# ycdG – Probable oligo-1,6-glucosidase 2, Bacillus subtilis

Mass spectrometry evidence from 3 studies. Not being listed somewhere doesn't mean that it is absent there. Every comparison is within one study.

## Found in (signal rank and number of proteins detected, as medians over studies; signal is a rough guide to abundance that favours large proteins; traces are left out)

pellicle biofilm  no. 1500 of 2500 (1 study)

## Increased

Bacillus subtilis PY79 wild-type cells | 3% ethanol (60 min) vs untreated | quantified only in WT ethanol (n=3)
Bacillus subtilis PY79 cells with stop codons in rsbRA and rsbS and deletion of other stressosome components | 3% ethanol (60 min) vs untreated, in rsbRA/rsbS stop-codon strain | quantified only in Stop ethanol (n=3)
Bacillus subtilis cultures grown in LB medium at 37 °C | 15 min at 54 °C vs before heat shock, wild type | 7-fold (n=3)
Bacillus subtilis 168 cells grown in LB | transition phase vs late exponential phase, (p)ppGpp0 mutant | quantified only in ppGpp0 transition (n=4)